== Rattus norvegicus Protein phosphatase 1 regulatory inhibitor subunit 16B (Ppp1r16b) ==

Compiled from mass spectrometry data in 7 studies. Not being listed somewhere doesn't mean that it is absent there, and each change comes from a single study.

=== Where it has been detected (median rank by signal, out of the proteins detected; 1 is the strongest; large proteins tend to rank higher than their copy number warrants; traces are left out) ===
- cerebellum molecular layer	#2700 of 5100 (1 study)
- oligodendrocyte precursor cells	#2200 of 3400 (1 study)
- hippocampus	#3700 of 8000 (3 studies, 2600 to 4700)
- cerebellar white matter	#3100 of 4900 (1 study)
- frontal cortex	#3700 of 5800 (2 studies, 3200 to 4200)